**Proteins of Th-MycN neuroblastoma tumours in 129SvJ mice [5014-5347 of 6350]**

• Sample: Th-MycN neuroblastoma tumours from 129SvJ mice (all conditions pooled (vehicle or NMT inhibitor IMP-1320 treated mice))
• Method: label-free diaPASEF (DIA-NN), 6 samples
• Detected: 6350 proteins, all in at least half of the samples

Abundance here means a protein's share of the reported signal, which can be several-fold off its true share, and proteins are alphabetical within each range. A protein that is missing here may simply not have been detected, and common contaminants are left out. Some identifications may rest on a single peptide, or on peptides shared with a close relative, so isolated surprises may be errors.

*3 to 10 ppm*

| Symbol | Protein name |
| --- | --- |
| Aatf | Protein AATF |
| Abca1 | Phospholipid-transporting ATPase ABCA1 |
| Abcd3 | ATP-binding cassette sub-family D member 3 |
| Acad11 | Acyl-CoA dehydrogenase family member 11 |
| Adap2 | Arf-GAP with dual PH domain-containing protein 2 |
| Adipoq | Adiponectin |
| Afg2a | ATPase family gene 2 protein homolog A |
| Agfg2 | Arf-GAP domain and FG repeat-containing protein 2 |
| Alas1 | 5-aminolevulinate synthase, non-specific, mitochondrial |
| Alkbh1 | Nucleic acid dioxygenase ALKBH1 |
| Ankrd28 | Serine/threonine-protein phosphatase 6 regulatory ankyrin repeat subunit A |
| Ano8 | Anoctamin-8 |
| Ap1s2 | AP-1 complex subunit sigma-2 |
| Apba2 | Amyloid-beta A4 precursor protein-binding family A member 2 |
| Aplf | Aprataxin and PNK-like factor |
| Aplp2 | Amyloid beta precursor like protein 2 |
| Apobec1 | C->U-editing enzyme APOBEC-1 |
| Arfrp1 | ADP-ribosylation factor-related protein 1 |
| Arhgap10 | Rho GTPase-activating protein 10 |
| Arid2 | AT-rich interactive domain-containing protein 2 |
| Arvcf | Splicing regulator ARVCF |
| Aspa | Aspartoacylase |
| Atl1 | Atlastin-1 |
| Atp11c | Phospholipid-transporting ATPase 11C |
| B4galnt1 | Beta-1,4 N-acetylgalactosaminyltransferase 1 |
| B4gat1 | Beta-1,4-glucuronyltransferase 1 |
| Bad | Bcl2-associated agonist of cell death |
| Bex2 | Protein BEX2 |
| Bicd1 | Protein bicaudal D homolog 1 |
| Birc5 | Baculoviral IAP repeat-containing protein 5 |
| Bloc1s5 | Biogenesis of lysosome-related organelles complex 1 subunit 5 |
| Btd | Biotinidase |
| Ca13 | Carbonic anhydrase 13 |
| Camkmt | Calmodulin-lysine N-methyltransferase |
| Casp8 | Caspase-8 |
| Cbll1 | E3 ubiquitin-protein ligase Hakai |
| Ccne1 | G1/S-specific cyclin-E1 |
| Ccnk | Cyclin-K |
| Cdc34 | Ubiquitin-conjugating enzyme E2 R1 |
| Cdc37l1 | Hsp90 co-chaperone Cdc37-like 1 |
| Cdk13 | Cyclin-dependent kinase 13 |
| Cdk17 | Cyclin-dependent kinase 17 |
| Cdk2ap1 | Cyclin-dependent kinase 2-associated protein 1 |
| Cdkn1c | Cyclin-dependent kinase inhibitor 1C |
| Cend1 | Cell cycle exit and neuronal differentiation protein 1 |
| Cep55 | Centrosomal protein of 55 kDa |
| Chek2 | Serine/threonine-protein kinase Chk2 |
| Chl1 | Neural cell adhesion molecule L1-like protein |
| Ckap2l | Cytoskeleton-associated protein 2-like |
| Clk3 | Dual specificity protein kinase CLK3 |
| Clptm1l | Lipid scramblase CLPTM1L |
| Clstn3 | Calsyntenin-3 |
| Cmya5 | Cardiomyopathy-associated protein 5 |
| Cnst | Consortin |
| Commd7 | COMM domain-containing protein 7 |
| Coq8a | Atypical kinase COQ8A, mitochondrial |
| Cox15 | Heme A synthase COX15 |
| Ctnna2 | Catenin alpha-2 |
| Cyria | CYFIP-related Rac1 interactor A |
| Daxx | Death domain-associated protein 6 |
| Ddx25 | ATP-dependent RNA helicase DDX25 |
| Dhcr7 | 7-dehydrocholesterol reductase |
| Dlg4 | Disks large homolog 4 |
| Dmap1 | DNA methyltransferase 1-associated protein 1 |
| Dnajb12 | DnaJ homolog subfamily B member 12 |
| Dpys | Dihydropyrimidinase |
| Dus1l | tRNA-dihydrouridine(16/17) synthase [NAD(P)(+)]-like |
| Dysf | Dysferlin |
| Ears2 | Nondiscriminating glutamyl-tRNA synthetase EARS2, mitochondrial |
| Ell | RNA polymerase II elongation factor ELL |
| Esam | Endothelial cell-selective adhesion molecule |
| Etv6 | Transcription factor ETV6 |
| Evi2b | Protein EVI2B |
| Eya2 | Protein phosphatase EYA2 |
| Fam168a | Protein FAM168A |
| Fam185a | Protein FAM185A |
| Fam193a | Protein FAM193A |
| Fam32a | Protein FAM32A |
| Fastkd2 | FAST kinase domain-containing protein 2, mitochondrial |
| Fbxl16 | F-box/LRR-repeat protein 16 |
| Fcgr3 | Low affinity immunoglobulin gamma Fc region receptor III |
| Fcsk | L-fucose kinase |
| Fmnl2 | Formin-like protein 2 |
| Foxo3 | Forkhead box protein O3 |
| Fra10ac1 | Protein FRA10AC1 homolog |
| Fuca2 | Plasma alpha-L-fucosidase |
| Galnt7 | N-acetylgalactosaminyltransferase 7 |
| Gbp3 | Guanylate-binding protein 3 |
| Gchfr | GTP cyclohydrolase 1 feedback regulatory protein |
| Ggact | Gamma-glutamylaminecyclotransferase |
| Ghitm | Growth hormone-inducible transmembrane protein |
| Glyat | Glycine N-acyltransferase |
| Gmeb1 | Glucocorticoid modulatory element-binding protein 1 |
| Gmnn | Geminin |
| Golim4 | Golgi integral membrane protein 4 |
| Golph3l | Golgi phosphoprotein 3-like |
| Golt1b | Vesicle transport protein GOT1B |
| Gpalpp1 | GPALPP motifs-containing protein 1 |
| Gstm4 | Glutathione S-transferase Mu 4 |
| Haao | 3-hydroxyanthranilate 3,4-dioxygenase |
| Hacl1 | 2-hydroxyacyl-CoA lyase 1 |
| Haghl | Hydroxyacylglutathione hydrolase-like protein |
| Hap1 | Huntingtin-associated protein 1 |
| Haus1 | HAUS augmin-like complex subunit 1 |
| Heatr3 | HEAT repeat-containing protein 3 |
| Hells | Lymphocyte-specific helicase |
| Hgh1 | Protein HGH1 homolog |
| Hip1 | Huntingtin-interacting protein 1 |
| Hspa12b | Heat shock 70 kDa protein 12B |
| Ids | Iduronate 2-sulfatase |
| Ier3ip1 | Immediate early response 3-interacting protein 1 |
| Ifitm2 | Interferon-induced transmembrane protein 2 |
| Insm1 | Insulinoma-associated protein 1 |
| Irf5 | Interferon regulatory factor 5 |
| Itm2b | Integral membrane protein 2B |
| Itpkc | Inositol-trisphosphate 3-kinase C |
| Jak1 | Tyrosine-protein kinase JAK1 |
| Kat8 | Histone acetyltransferase KAT8 |
| Keap1 | Kelch-like ECH-associated protein 1 |
| Kif16b | Kinesin-like protein KIF16B |
| Kif20b | Kinesin-like protein KIF20B |
| Klhdc4 | Kelch domain-containing protein 4 |
| Klhl40 | Kelch-like protein 40 |
| Klhl7 | Kelch-like protein 7 |
| Kntc1 | Kinetochore-associated protein 1 |
| Kpna1 | Importin subunit alpha-5 |
| L3hypdh | Trans-L-3-hydroxyproline dehydratase |
| Lama2 | Laminin subunit alpha-2 |
| Las1l | Ribosomal biogenesis protein LAS1L |
| Lbh | Protein LBH |
| Lpl | Lipoprotein lipase |
| Lrrc4b | Leucine-rich repeat-containing protein 4B |
| Lrrc57 | Leucine-rich repeat-containing protein 57 |
| Lss | Lanosterol synthase |
| Lysmd1 | LysM and putative peptidoglycan-binding domain-containing protein 1 |
| Maco1 | Macoilin |
| Maea | E3 ubiquitin-protein transferase MAEA |
| Map2k2 | Dual specificity mitogen-activated protein kinase kinase 2 |
| Map3k7 | Mitogen-activated protein kinase kinase kinase 7 |
| Mapkapk3 | MAP kinase-activated protein kinase 3 |
| Mast1 | Microtubule-associated serine/threonine-protein kinase 1 |
| Mbd2 | Methyl-CpG-binding domain protein 2 |
| Mbnl3 | Muscleblind-like protein 3 |
| Meaf6 | Chromatin modification-related protein MEAF6 |
| Med31 | Mediator of RNA polymerase II transcription subunit 31 |
| Med8 | Mediator of RNA polymerase II transcription subunit 8 |
| Mettl21A | Protein N-lysine methyltransferase METTL21A |
| Mgat2 | Alpha-1,6-mannosyl-glycoprotein 2-beta-N-acetylglucosaminyltransferase |
| Mgst3 | Glutathione S-transferase 3, mitochondrial |
| Mia2 | Melanoma inhibitory activity protein 2 |
| Mindy3 | Ubiquitin carboxyl-terminal hydrolase MINDY-3 |
| Mkrn3 | E3 ubiquitin-protein ligase makorin-3 |
| Mmachc | Cyanocobalamin reductase / alkylcobalamin dealkylase |
| Mocs1 | Molybdenum cofactor biosynthesis protein 1 |
| Morc2a | ATPase MORC2A |
| Mospd2 | Motile sperm domain-containing protein 2 |
| Mpg | DNA-3-methyladenine glycosylase |
| Mrpl33 | Large ribosomal subunit protein bL33m |
| Mrpl35 | Large ribosomal subunit protein bL35m |
| Msh3 | DNA mismatch repair protein Msh3 |
| Mtcl2 | Microtubule cross-linking factor 2 |
| Mttp | Microsomal triglyceride transfer protein large subunit |
| Mvk | Mevalonate kinase |
| Myl6b | Myosin light chain 6B |
| Mylk2 | Myosin light chain kinase 2, skeletal/cardiac muscle |
| Myo18a | Unconventional myosin-XVIIIa |
| Myoz3 | Myozenin-3 |
| N4bp1 | NEDD4-binding protein 1 |
| Ncdn | Neurochondrin |
| Ncoa7 | Nuclear receptor coactivator 7 |
| Ndufaf4 | NADH dehydrogenase [ubiquinone] 1 alpha subcomplex assembly factor 4 |
| Ndufaf7 | Protein arginine methyltransferase NDUFAF7, mitochondrial |
| Ndufs6 | NADH dehydrogenase [ubiquinone] iron-sulfur protein 6, mitochondrial |
| Nectin2 | Nectin-2 |
| Nfic | Nuclear factor 1 C-type |
| Nfkbib | NF-kappa-B inhibitor beta |
| Nol3 | Nucleolar protein 3 |
| Nol4l | Nucleolar protein 4-like |
| Nop14 | Nucleolar protein 14 |
| Nrp1 | Neuropilin-1 |
| Nsd1 | Histone-lysine N-methyltransferase, H3 lysine-36 specific |
| Nudt8 | Mitochondrial coenzyme A diphosphatase NUDT8 |
| Nup42 | Nucleoporin NUP42 |
| Odr4 | Protein odr-4 homolog |
| Orc2 | Origin recognition complex subunit 2 |
| Orc6 | Origin recognition complex subunit 6 |
| Ormdl3/Ormdl2 | ORM1-like protein 3 |
| Otub2 | Ubiquitin thioesterase OTUB2 |
| Otud4 | OTU domain-containing protein 4 |
| P01675 | Ig kappa chain V-VI region XRPC 44 |
| Pabir2 | PABIR family member 2 |
| Pan2 | PAN2-PAN3 deadenylation complex catalytic subunit Pan2 |
| Pcdhga4 | Protocadherin gamma-A4 |
| Pcf11 | Pre-mRNA cleavage complex 2 protein Pcf11 |
| Pde5a | cGMP-specific 3',5'-cyclic phosphodiesterase |
| Pdlim2 | PDZ and LIM domain protein 2 |
| Phf14 | PHD finger protein 14 |
| Phf21b | PHD finger protein 21B |
| Pi16 | Peptidase inhibitor 16 |
| Pik3r4 | Phosphoinositide 3-kinase regulatory subunit 4 |
| Pip4p1 | Type 1 phosphatidylinositol 4,5-bisphosphate 4-phosphatase |
| Pkn2 | Serine/threonine-protein kinase N2 |
| Plcd1 | 1-phosphatidylinositol 4,5-bisphosphate phosphodiesterase delta-1 |
| Plpp3 | Phospholipid phosphatase 3 |
| Pltp | Phospholipid transfer protein |
| Ppil4 | Peptidyl-prolyl cis-trans isomerase-like 4 |
| Ppip5k2 | Inositol hexakisphosphate and diphosphoinositol-pentakisphosphate kinase 2 |
| Ppm1e | Protein phosphatase 1E |
| Ppm1l | Protein phosphatase 1L |
| Ppp1r12b | Protein phosphatase 1 regulatory subunit 12B |
| Ppp2r2b | Serine/threonine-protein phosphatase 2A 55 kDa regulatory subunit B beta isoform |
| Ppp6r2 | Serine/threonine-protein phosphatase 6 regulatory subunit 2 |
| Pptc7 | Protein phosphatase PTC7 homolog |
| Prkag2 | 5'-AMP-activated protein kinase subunit gamma-2 |
| Prpf38a | Pre-mRNA-splicing factor 38A |
| Prtn3 | Myeloblastin |
| Ptk7 | Inactive tyrosine-protein kinase 7 |
| Ptov1 | Prostate tumor-overexpressed gene 1 protein homolog |
| Ptpra | Receptor-type tyrosine-protein phosphatase alpha |
| Ptpre | Receptor-type tyrosine-protein phosphatase epsilon |
| Ptprj | Receptor-type tyrosine-protein phosphatase eta |
| Pts | 6-pyruvoyl tetrahydrobiopterin synthase |
| Pwwp3a | PWWP domain-containing DNA repair factor 3A |
| Pyhin1 | Pyrin and HIN domain-containing protein 1 |
| Rab33a | Ras-related protein Rab-33A |
| Rab3il1 | Guanine nucleotide exchange factor for Rab-3A |
| Rab3ip | Rab-3A-interacting protein |
| Rac3 | Ras-related C3 botulinum toxin substrate 3 |
| Ralbp1 | RalA-binding protein 1 |
| Rbms2 | RNA-binding motif, single-stranded-interacting protein 2 |
| Rcan1 | Calcipressin-1 |
| Rdh14 | Retinol dehydrogenase 14 |
| Rel | Proto-oncogene c-Rel |
| Rfc1 | Replication factor C subunit 1 |
| Rnf123 | E3 ubiquitin-protein ligase RNF123 |
| Rpusd4 | Pseudouridylate synthase RPUSD4, mitochondrial |
| Rrp8 | Ribosomal RNA-processing protein 8 |
| Rsbn1 | Lysine-specific demethylase 9 |
| Rsrc1 | Serine/Arginine-related protein 53 |
| Samd1 | Sterile alpha motif domain-containing protein 1 |
| Sapcd2 | Suppressor APC domain-containing protein 2 |
| Scamp1 | Secretory carrier-associated membrane protein 1 |
| Sdhaf2 | Succinate dehydrogenase assembly factor 2, mitochondrial |
| Sdhd | Succinate dehydrogenase [ubiquinone] cytochrome b small subunit, mitochondrial |
| Sfrp2 | Secreted frizzled-related protein 2 |
| Sh3bp2 | SH3 domain-binding protein 2 |
| Sh3bp5l | SH3 domain-binding protein 5-like |
| Shoc2 | Leucine-rich repeat protein SHOC-2 |
| Siae | Sialate O-acetylesterase |
| Sigmar1 | Sigma non-opioid intracellular receptor 1 |
| Sipa1 | Signal-induced proliferation-associated protein 1 |
| Slc11a1 | Natural resistance-associated macrophage protein 1 |
| Slc27a4 | Long-chain fatty acid transport protein 4 |
| Slc29a1 | Equilibrative nucleoside transporter 1 |
| Slc2a1 | Solute carrier family 2, facilitated glucose transporter member 1 |
| Slc35f2 | Solute carrier family 35 member F2 |
| Slc7a1 | High affinity cationic amino acid transporter 1 |
| Slc7a5 | Large neutral amino acids transporter small subunit 1 |
| Slu7 | Pre-mRNA-splicing factor SLU7 |
| Smap | Small acidic protein |
| Smarcad1 | SWI/SNF-related matrix-associated actin-dependent regulator of chromatin subfamily A containing DEAD/H box 1 |
| Smg9 | Nonsense-mediated mRNA decay factor SMG9 |
| Snap47 | Synaptosomal-associated protein 47 |
| Snrnp27 | U4/U6.U5 small nuclear ribonucleoprotein 27 kDa protein |
| Soat1 | Sterol O-acyltransferase 1 |
| Sp4 | Transcription factor Sp4 |
| Spc24 | Kinetochore protein Spc24 |
| Sphk1 | Sphingosine kinase 1 |
| Strip1 | Striatin-interacting protein 1 |
| Stxbp3 | Syntaxin-binding protein 3 |
| Sv2a | Synaptic vesicle glycoprotein 2A |
| Svip | Small VCP/p97-interacting protein |
| Syn3 | Synapsin-3 |
| Tapbp | Tapasin |
| Tbc1d1 | TBC1 domain family member 1 |
| Tbc1d23 | TBC1 domain family member 23 |
| Tbcel | Tubulin-specific chaperone cofactor E-like protein |
| Tbx5 | T-box transcription factor TBX5 |
| Tgs1 | Trimethylguanosine synthase |
| Thap12 | 52 kDa repressor of the inhibitor of the protein kinase |
| Thnsl2 | Threonine synthase-like 2 |
| Tle1 | Transducin-like enhancer protein 1 |
| Tle5 | TLE family member 5 |
| Tmco1 | Calcium load-activated calcium channel |
| Tmed1 | Transmembrane emp24 domain-containing protein 1 |
| Tmed8 | Protein TMED8 |
| Tmem106b | Transmembrane protein 106B |
| Tmem11 | Transmembrane protein 11, mitochondrial |
| Tmem192 | Transmembrane protein 192 |
| Tmem214 | Transmembrane protein 214 |
| Tmem38a | Trimeric intracellular cation channel type A |
| Tom1l1 | TOM1-like protein 1 |
| Topbp1 | DNA topoisomerase 2-binding protein 1 |
| Tor1a | Torsin-1A |
| Tox3 | TOX high mobility group box family member 3 |
| Trafd1 | TRAF-type zinc finger domain-containing protein 1 |
| Trio | Triple functional domain protein |
| Triobp | TRIO and F-actin-binding protein |
| Trmt10c | tRNA methyltransferase 10 homolog C |
| Tspan7 | Tetraspanin-7 |
| Ttc27 | Tetratricopeptide repeat protein 27 |
| Ttc33 | Tetratricopeptide repeat protein 33 |
| Ttc9b | Tetratricopeptide repeat protein 9B |
| Ttf2 | Transcription termination factor 2 |
| Tusc3 | Dolichyl-diphosphooligosaccharide--protein glycosyltransferase subunit TUSC3 |
| Ubac2 | Ubiquitin-associated domain-containing protein 2 |
| Ube2j1 | Ubiquitin-conjugating enzyme E2 J1 |
| Ube2z | Ubiquitin-conjugating enzyme E2 Z |
| Ubl3 | Ubiquitin-like protein 3 |
| Uckl1 | Uridine-cytidine kinase-like 1 |
| Unc45a | Protein unc-45 homolog A |
| Uroc1 | Urocanate hydratase |
| Usp48 | Ubiquitin carboxyl-terminal hydrolase 48 |
| Utp20 | Small subunit processome component 20 homolog |
| Utp4 | U3 small nucleolar RNA-associated protein 4 homolog |
| Uxt | Protein UXT |
| Vav1 | Proto-oncogene vav |
| Vkorc1l1 | Vitamin K epoxide reductase complex subunit 1-like protein 1 |
| Vps33a | Vacuolar protein sorting-associated protein 33A |
| Vps39 | Vam6/Vps39-like protein |
| Vti1a | Vesicle transport through interaction with t-SNAREs homolog 1A |
| Washc3 | WASH complex subunit 3 |
| Wdfy2 | WD repeat and FYVE domain-containing protein 2 |
| Wdr41 | WD repeat-containing protein 41 |
| Yif1b | Protein YIF1B |
| Yipf3 | Protein YIPF3 |
| Yipf4 | Protein YIPF4 |
| Zer1 | Protein zer-1 homolog |
| Zmpste24 | CAAX prenyl protease 1 homolog |
| Znf280c | Zinc finger protein 280C |
| Znf462 | Zinc finger protein 462 |
| Znf48 | Zinc finger protein 48 |
| Znf536 | Zinc finger protein 536 |
| Zrsr2 | U2 small nuclear ribonucleoprotein auxiliary factor 35 kDa subunit-related protein 2 |